Title: Chlorocebus sabaeus MRPL17 (Mitochondrial ribosomal protein L17)

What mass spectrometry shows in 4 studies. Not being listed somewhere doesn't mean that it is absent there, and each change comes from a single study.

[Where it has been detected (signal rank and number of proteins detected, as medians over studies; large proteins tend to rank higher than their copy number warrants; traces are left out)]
- COS-7 cells; no. 1800 of 7900 (1 study)
- Vero E6 cells (Chlorocebus sabaeus with Severe acute respiratory syndrome coronavirus 2); no. 1600 of 4400 (3 studies, 1600 to 3900)
- Vero E6 cells; no. 2800 of 5100 (2 studies, 1500 to 4000)